**Equus caballus SPON2 (Spondin 2)**

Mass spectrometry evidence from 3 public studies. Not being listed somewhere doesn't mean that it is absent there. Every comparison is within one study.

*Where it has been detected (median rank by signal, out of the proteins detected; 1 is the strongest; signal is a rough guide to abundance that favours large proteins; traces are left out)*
  superficial digital flexor tendon [#460 of 4600 (1 study)]
  common digital extensor tendon [#710 of 3800 (1 study)]
  deep digital flexor tendon [#740 of 3900 (1 study)]
  articular cartilage [#1200 of 3000 (1 study)]

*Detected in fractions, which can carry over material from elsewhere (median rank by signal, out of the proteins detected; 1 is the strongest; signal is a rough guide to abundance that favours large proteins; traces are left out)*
  myofibroblasts, culture medium [#120 of 610 (1 study)]
  co-culture, culture medium [#170 of 600 (1 study)]

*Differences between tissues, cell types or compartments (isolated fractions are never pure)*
  Equus caballus; superficial digital flexor tendon vs common digital extensor tendon: 1.5-fold higher (n=19)